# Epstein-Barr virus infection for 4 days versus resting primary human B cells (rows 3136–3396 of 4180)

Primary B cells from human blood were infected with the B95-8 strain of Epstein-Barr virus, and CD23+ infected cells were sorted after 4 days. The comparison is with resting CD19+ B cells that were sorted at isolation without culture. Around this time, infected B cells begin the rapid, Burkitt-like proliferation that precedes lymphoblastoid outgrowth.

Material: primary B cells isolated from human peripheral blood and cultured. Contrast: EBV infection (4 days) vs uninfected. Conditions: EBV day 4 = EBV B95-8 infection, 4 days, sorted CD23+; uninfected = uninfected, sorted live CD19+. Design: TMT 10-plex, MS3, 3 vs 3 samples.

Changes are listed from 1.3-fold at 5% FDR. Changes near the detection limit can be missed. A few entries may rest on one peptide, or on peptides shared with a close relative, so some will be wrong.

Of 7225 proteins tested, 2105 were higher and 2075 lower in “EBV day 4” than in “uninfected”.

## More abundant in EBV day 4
Gene	Protein	Fold change	Replicates agreeing
RPL28	Large ribosomal subunit protein eL28	1.6×	3/3
THUMPD3	tRNA (guanine(6)-N(2))-methyltransferase THUMP3	1.6×	3/3
CCT6A	T-complex protein 1 subunit zeta	1.6×	3/3
STX17	Syntaxin-17	1.6×	3/3
IFIT5	Interferon-induced protein with tetratricopeptide repeats 5	1.6×	3/3
ALAS1	5-aminolevulinate synthase, non-specific, mitochondrial	1.6×	3/3
RMDN1	Regulator of microtubule dynamics protein 1	1.6×	3/3
MRPS27	Small ribosomal subunit protein mS27	1.6×	3/3
CCDC124	Coiled-coil domain-containing protein 124	1.6×	3/3
OLA1	Obg-like ATPase 1	1.6×	3/3
RPL31	Large ribosomal subunit protein eL31	1.6×	3/3
GOLT1B	Vesicle transport protein GOT1B	1.6×	3/3
CFAP97	Cilia- and flagella-associated protein 97	1.6×	3/3
RPL27A	Large ribosomal subunit protein uL15	1.6×	3/3
FXR1	RNA-binding protein FXR1	1.6×	3/3
MRPL50	Large ribosomal subunit protein mL50	1.6×	3/3
RPL13A	Large ribosomal subunit protein uL13	1.6×	3/3
BAG3	BAG family molecular chaperone regulator 3	1.6×	2/2
NBEAL1	Neurobeachin-like protein 1	1.6×	3/3
IPO9	Importin-9	1.6×	3/3
IREB2	Iron-responsive element-binding protein 2	1.6×	3/3
MITD1	MIT domain-containing protein 1	1.6×	3/3
IRAK3	Interleukin-1 receptor-associated kinase 3	1.6×	3/3
USP10	Ubiquitin carboxyl-terminal hydrolase 10	1.6×	3/3
MRPL23	Large ribosomal subunit protein uL23m	1.6×	3/3
TFB1M	Dimethyladenosine transferase 1, mitochondrial	1.6×	3/3
WDR41	WD repeat-containing protein 41	1.6×	3/3
ADAT2	tRNA-specific adenosine deaminase 2	1.6×	3/3
PRRC2C	Protein PRRC2C	1.6×	3/3
CCNH	Cyclin-H	1.6×	3/3
RPL35A	Large ribosomal subunit protein eL33	1.6×	3/3
GOSR1	Golgi SNAP receptor complex member 1	1.6×	3/3
RLIG1	RNA ligase 1	1.6×	3/3
USP38	Ubiquitin carboxyl-terminal hydrolase 38	1.6×	2/2
PEX1	Peroxisomal ATPase PEX1	1.6×	3/3
NBEAL2	Neurobeachin-like protein 2	1.6×	3/3
RPL3	Large ribosomal subunit protein uL3	1.6×	3/3
MRPL37	Large ribosomal subunit protein mL37	1.6×	3/3
RRS1	Ribosome biogenesis regulatory protein homolog	1.6×	3/3
GNGT2	Guanine nucleotide-binding protein G(I)/G(S)/G(O) subunit gamma-T2	1.6×	3/3
EPRS1	Bifunctional glutamate/proline--tRNA ligase	1.6×	3/3
PFDN2	Prefoldin subunit 2	1.6×	3/3
ZNF106	Zinc finger protein 106	1.6×	3/3
MRPL15	Large ribosomal subunit protein uL15m	1.6×	3/3
PHF6	PHD finger protein 6	1.6×	3/3
DHRS7B	Dehydrogenase/reductase SDR family member 7B	1.6×	3/3
RPS7	Small ribosomal subunit protein eS7	1.6×	3/3
AHDC1	Transcription factor Gibbin	1.5×	3/3
AATF	Protein AATF	1.5×	3/3
RPS10	Small ribosomal subunit protein eS10	1.5×	3/3
ATF7	Cyclic AMP-dependent transcription factor ATF-7	1.5×	3/3
PIN1	Peptidyl-prolyl cis-trans isomerase NIMA-interacting 1	1.5×	3/3
TRDMT1	tRNA (cytosine(38)-C(5))-methyltransferase	1.5×	3/3
MRPL20	Large ribosomal subunit protein bL20m	1.5×	3/3
EEF1G	Elongation factor 1-gamma	1.5×	3/3
MVD	Diphosphomevalonate decarboxylase	1.5×	3/3
EIF2D	Eukaryotic translation initiation factor 2D	1.5×	3/3
CRELD2	Protein disulfide isomerase CRELD2	1.5×	3/3
RLF	Zinc finger protein Rlf	1.5×	3/3
SLC12A2	Solute carrier family 12 member 2	1.5×	3/3
ANKHD1	Ankyrin repeat and KH domain-containing protein 1	1.5×	3/3
BET1L	BET1-like protein	1.5×	3/3
HBS1L	HBS1-like protein	1.5×	3/3
MTCL2	Microtubule cross-linking factor 2	1.5×	3/3
ARF5	ADP-ribosylation factor 5	1.5×	3/3
RBFA	Putative ribosome-binding factor A, mitochondrial	1.5×	3/3
MLLT10	Protein AF-10	1.5×	3/3
PRRC2A	Protein PRRC2A	1.5×	3/3
TRAFD1	TRAF-type zinc finger domain-containing protein 1	1.5×	3/3
RPAP1	RNA polymerase II-associated protein 1	1.5×	2/2
EIF4H	Eukaryotic translation initiation factor 4H	1.5×	3/3
TXNL1	Thioredoxin-like protein 1	1.5×	3/3
NT5C3A	Cytosolic 5'-nucleotidase 3A	1.5×	3/3
UBL7	Ubiquitin-like protein 7	1.5×	3/3
RPS13	Small ribosomal subunit protein uS15	1.5×	3/3
N4BP1	NEDD4-binding protein 1	1.5×	3/3
SDAD1	Protein SDA1 homolog	1.5×	3/3
ENO1	Alpha-enolase	1.5×	3/3
CDCA7L	Cell division cycle-associated 7-like protein	1.5×	3/3
CAPN15	Calpain-15	1.5×	3/3
MPC2	Mitochondrial pyruvate carrier 2	1.5×	3/3
ATRAID	All-trans retinoic acid-induced differentiation factor	1.5×	3/3
FKBP8	Peptidyl-prolyl cis-trans isomerase FKBP8	1.5×	3/3
ZNF622	Cytoplasmic 60S subunit biogenesis factor ZNF622	1.5×	3/3
RPS15A	Small ribosomal subunit protein uS8	1.5×	3/3
RPS28	Small ribosomal subunit protein eS28	1.5×	3/3
HGH1	Protein HGH1 homolog	1.5×	3/3
SHMT1	Serine hydroxymethyltransferase, cytosolic	1.5×	3/3
DDX11	ATP-dependent DNA helicase DDX11	1.5×	3/3
PMS2	Mismatch repair endonuclease PMS2	1.5×	3/3
MED27	Mediator of RNA polymerase II transcription subunit 27	1.5×	3/3
GZF1	GDNF-inducible zinc finger protein 1	1.5×	2/2
TGS1	Trimethylguanosine synthase	1.5×	3/3
CCDC25	Coiled-coil domain-containing protein 25	1.5×	3/3
CFAP298	Cilia- and flagella-associated protein 298	1.5×	3/3
CCT2	T-complex protein 1 subunit beta	1.5×	3/3
CCT8	T-complex protein 1 subunit theta	1.5×	3/3
RBMX2	RNA-binding motif protein, X-linked 2	1.5×	3/3
MVP	Major vault protein	1.5×	3/3
CMC2	COX assembly mitochondrial protein 2 homolog	1.5×	3/3
ZMAT3	Zinc finger matrin-type protein 3	1.5×	3/3
ATL2	Atlastin-2	1.5×	3/3
PDE3B	cGMP-inhibited 3',5'-cyclic phosphodiesterase 3B	1.5×	3/3
XPNPEP3	Xaa-Pro aminopeptidase 3	1.5×	3/3
RPS12	Small ribosomal subunit protein eS12	1.5×	3/3
FBXL6	F-box/LRR-repeat protein 6	1.5×	3/3
MRPL58	Large ribosomal subunit protein mL62	1.5×	3/3
CASP7	Caspase-7	1.5×	3/3
ZW10	Centromere/kinetochore protein zw10 homolog	1.5×	3/3
HMBS	Porphobilinogen deaminase	1.5×	3/3
ABCB10	ATP-binding cassette sub-family B member 10, mitochondrial	1.5×	3/3
SLC25A30	Kidney mitochondrial carrier protein 1	1.5×	3/3
LSM11	U7 snRNA-associated Sm-like protein LSm11	1.5×	3/3
RPL21	Large ribosomal subunit protein eL21	1.5×	3/3
PEX19	Peroxisomal biogenesis factor 19	1.5×	3/3
RPL37A	Large ribosomal subunit protein eL43	1.5×	3/3
MARS2	Methionine--tRNA ligase, mitochondrial	1.5×	3/3
C1GALT1C1	C1GALT1-specific chaperone 1	1.5×	3/3
RPS3A	Small ribosomal subunit protein eS1	1.5×	3/3
SLC25A15	Mitochondrial ornithine transporter 1	1.5×	3/3
GOLM2	Protein GOLM2	1.5×	3/3
DYNC1LI2	Cytoplasmic dynein 1 light intermediate chain 2	1.5×	3/3
SEMA4D	Semaphorin-4D	1.5×	3/3
RPL5	Large ribosomal subunit protein uL18	1.5×	3/3
UMPS	Uridine 5'-monophosphate synthase	1.5×	3/3
RPL38	Large ribosomal subunit protein eL38	1.5×	3/3
RAI1	Retinoic acid-induced protein 1	1.5×	3/3
GBA1	Lysosomal acid glucosylceramidase	1.5×	3/3
IBTK	Inhibitor of Bruton tyrosine kinase	1.5×	3/3
ALG13	UDP-N-acetylglucosamine transferase subunit ALG13	1.5×	3/3

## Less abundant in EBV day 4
Symbol	Protein	Fold change	Replicates agreeing
NDUFS7	NADH dehydrogenase [ubiquinone] iron-sulfur protein 7, mitochondrial	1.5×	3/3
FERRY3	Ferry endosomal RAB5 effector complex subunit 3	1.5×	3/3
MAPK1	Mitogen-activated protein kinase 1	1.5×	3/3
PRCC	Proline-rich protein PRCC	1.5×	3/3
PIP5K1C	Phosphatidylinositol 4-phosphate 5-kinase type-1 gamma	1.5×	3/3
MCU	Calcium uniporter protein, mitochondrial	1.5×	3/3
TOLLIP	Toll-interacting protein	1.5×	3/3
SLC25A20	Mitochondrial carnitine/acylcarnitine carrier protein	1.5×	3/3
STK26	Serine/threonine-protein kinase 26	1.5×	3/3
ACIN1	Apoptotic chromatin condensation inducer in the nucleus	1.5×	3/3
SEMA4B	Semaphorin-4B	1.5×	3/3
MAP4K2	Mitogen-activated protein kinase kinase kinase kinase 2	1.5×	3/3
ABRAXAS2	BRISC complex subunit Abraxas 2	1.5×	3/3
AP1G1	AP-1 complex subunit gamma-1	1.5×	3/3
RENBP	N-acylglucosamine 2-epimerase	1.5×	3/3
SPCS3	Signal peptidase complex subunit 3	1.5×	3/3
PHRF1	PHD and RING finger domain-containing protein 1	1.5×	3/3
ARID5A	AT-rich interactive domain-containing protein 5A	1.5×	3/3
OXSM	3-oxoacyl-[acyl-carrier-protein] synthase, mitochondrial	1.5×	3/3
CPNE1	Copine-1	1.5×	3/3
CIC	Protein capicua homolog	1.5×	3/3
YEATS4	YEATS domain-containing protein 4	1.5×	3/3
GRIPAP1	GRIP1-associated protein 1	1.5×	3/3
PIK3R4	Phosphoinositide 3-kinase regulatory subunit 4	1.5×	3/3
SIRT5	NAD-dependent protein deacylase sirtuin-5, mitochondrial	1.5×	3/3
USF2	Upstream stimulatory factor 2	1.5×	3/3
RALY	RNA-binding protein Raly	1.5×	3/3
FBH1	F-box DNA helicase 1	1.5×	3/3
EPN1	Epsin-1	1.5×	3/3
NFRKB	Nuclear factor related to kappa-B-binding protein	1.5×	3/3
TSC1	Hamartin	1.5×	2/2
PPP3CB	Serine/threonine-protein phosphatase 2B catalytic subunit beta isoform	1.5×	3/3
TWF1	Twinfilin-1	1.5×	3/3
SLC35F6	Solute carrier family 35 member F6	1.5×	3/3
RP9	Retinitis pigmentosa 9 protein	1.5×	3/3
METTL21A	Protein N-lysine methyltransferase METTL21A	1.5×	3/3
DDRGK1	DDRGK domain-containing protein 1	1.5×	3/3
MAPK14	Mitogen-activated protein kinase 14	1.5×	3/3
FAM3C	Protein FAM3C	1.5×	3/3
PIGK	GPI-anchor transamidase	1.5×	3/3
FIG4	Polyphosphoinositide phosphatase	1.5×	3/3
WDR91	WD repeat-containing protein 91	1.5×	3/3
TKT	Transketolase	1.5×	3/3
CBR1	Carbonyl reductase [NADPH] 1	1.5×	3/3
MTFR1L	Mitochondrial fission regulator 1-like	1.5×	3/3
BRD9	Bromodomain-containing protein 9	1.5×	3/3
NBAS	NBAS subunit of NRZ tethering complex	1.5×	3/3
FBXO38	F-box only protein 38	1.5×	3/3
TMC6	Transmembrane channel-like protein 6	1.5×	3/3
ACAA2	3-ketoacyl-CoA thiolase, mitochondrial	1.5×	3/3
PRPS1	Ribose-phosphate pyrophosphokinase 1	1.5×	3/3
ARHGAP1	Rho GTPase-activating protein 1	1.5×	3/3
ATP11B	Phospholipid-transporting ATPase IF	1.5×	3/3
GPS2	G protein pathway suppressor 2	1.5×	3/3
BORCS5	BLOC-1-related complex subunit 5	1.5×	3/3
OTUB1	Ubiquitin thioesterase OTUB1	1.5×	3/3
CCAR2	Cell cycle and apoptosis regulator protein 2	1.5×	3/3
MBP	Myelin basic protein	1.5×	3/3
ZKSCAN8	Zinc finger protein with KRAB and SCAN domains 8	1.5×	3/3
TMOD3	Tropomodulin-3	1.5×	3/3
HMBOX1	Homeobox-containing protein 1	1.5×	3/3
INPPL1	Phosphatidylinositol 3,4,5-trisphosphate 5-phosphatase 2	1.5×	3/3
BOD1L1	Biorientation of chromosomes in cell division protein 1-like 1	1.5×	3/3
RBX1	E3 ubiquitin-protein ligase RBX1	1.5×	3/3
IVD	Isovaleryl-CoA dehydrogenase, mitochondrial	1.5×	3/3
COX6C	Cytochrome c oxidase subunit 6C	1.5×	3/3
TRIM38	E3 ubiquitin-protein ligase TRIM38	1.5×	3/3
DTD1	D-aminoacyl-tRNA deacylase 1	1.5×	3/3
HNRNPA2B1	Heterogeneous nuclear ribonucleoproteins A2/B1	1.5×	3/3
SELENOF	Selenoprotein F	1.5×	3/3
CCDC22	Coiled-coil domain-containing protein 22	1.5×	3/3
GOLGA3	Golgin subfamily A member 3	1.5×	3/3
SRF	Serum response factor	1.5×	3/3
MTMR3	Phosphatidylinositol-3,5-bisphosphate 3-phosphatase MTMR3	1.5×	3/3
SAE1	SUMO-activating enzyme subunit 1	1.5×	3/3
LMF2	Lipase maturation factor 2	1.5×	3/3
LMNA	Prelamin-A/C	1.5×	3/3
VCPIP1	Deubiquitinating protein VCPIP1	1.5×	3/3
CASP1	Caspase-1	1.5×	3/3
ASL	Argininosuccinate lyase	1.5×	3/3
BECN1	Beclin-1	1.5×	3/3
PHC2	Polyhomeotic-like protein 2	1.5×	3/3
DHX40	Probable ATP-dependent RNA helicase DHX40	1.5×	3/3
CRKL	Crk-like protein	1.5×	3/3
ASH2L	Set1/Ash2 histone methyltransferase complex subunit ASH2	1.5×	3/3
TERF2IP	Telomeric repeat-binding factor 2-interacting protein 1	1.5×	3/3
NCBP1	Nuclear cap-binding protein subunit 1	1.5×	3/3
FGGY	FGGY carbohydrate kinase domain-containing protein	1.5×	3/3
ELF4	ETS-related transcription factor Elf-4	1.5×	3/3
SHOC2	Leucine-rich repeat protein SHOC-2	1.5×	3/3
PDCD6	Programmed cell death protein 6	1.5×	3/3
COX7B	Cytochrome c oxidase subunit 7B, mitochondrial	1.5×	3/3
PRKAG1	5'-AMP-activated protein kinase subunit gamma-1	1.5×	3/3
ZFP36L2	mRNA decay activator protein ZFP36L2	1.5×	3/3
TRADD	Tumor necrosis factor receptor type 1-associated DEATH domain protein	1.5×	3/3
PPP1R7	Protein phosphatase 1 regulatory subunit 7	1.5×	3/3
MPI	Mannose-6-phosphate isomerase	1.5×	3/3
TSC22D1	TSC22 domain family protein 1	1.5×	3/3
SH2D3C	SH2 domain-containing protein 3C	1.5×	3/3
CEP170	Centrosomal protein of 170 kDa	1.5×	3/3
CXXC1	CXXC-type zinc finger protein 1	1.5×	3/3
STK4	Serine/threonine-protein kinase 4	1.5×	3/3
AP1G2	AP-1 complex subunit gamma-like 2	1.5×	3/3
TSC22D4	TSC22 domain family protein 4	1.5×	3/3
PTRHD1	Putative peptidyl-tRNA hydrolase PTRHD1	1.5×	3/3
CARMIL2	Capping protein, Arp2/3 and myosin-I linker protein 2	1.5×	3/3
NIPBL	Nipped-B-like protein	1.5×	3/3
GDAP2	Ganglioside-induced differentiation-associated protein 2	1.5×	2/2
ARHGAP12	Rho GTPase-activating protein 12	1.5×	3/3
NDUFA12	NADH dehydrogenase [ubiquinone] 1 alpha subcomplex subunit 12	1.5×	3/3
NFIA	Nuclear factor 1 A-type	1.5×	2/2
RNPEP	Aminopeptidase B	1.5×	3/3
USP9X	Ubiquitin carboxyl-terminal hydrolase 9X	1.5×	3/3
HLA-E	HLA class I histocompatibility antigen, alpha chain E	1.5×	3/3
SURF1	Surfeit locus protein 1	1.5×	3/3
TRNT1	CCA tRNA nucleotidyltransferase 1, mitochondrial	1.5×	3/3
ZBTB7A	Zinc finger and BTB domain-containing protein 7A	1.5×	3/3
AP5M1	AP-5 complex subunit mu-1	1.5×	3/3
DDX6	Probable ATP-dependent RNA helicase DDX6	1.5×	3/3
HEBP1	Heme-binding protein 1	1.5×	3/3
IKBKG	NF-kappa-B essential modulator	1.5×	3/3
CYRIB	CYFIP-related Rac1 interactor B	1.5×	3/3
ZNF451	E3 SUMO-protein ligase ZNF451	1.5×	3/3
APIP	Methylthioribulose-1-phosphate dehydratase	1.5×	3/3
CYTIP	Cytohesin-interacting protein	1.5×	3/3
KAT6B	Histone acetyltransferase KAT6B	1.5×	3/3
UQCRFS1P1	Putative cytochrome b-c1 complex subunit Rieske-like protein 1	1.5×	3/3
UBA1	Ubiquitin-like modifier-activating enzyme 1	1.5×	3/3
DLAT	Dihydrolipoyllysine-residue acetyltransferase component of pyruvate dehydrogenase complex, mitochondrial	1.4×	3/3
RPS6KA1	Ribosomal protein S6 kinase alpha-1	1.4×	3/3
POM121C	Nuclear envelope pore membrane protein POM 121C	1.4×	3/3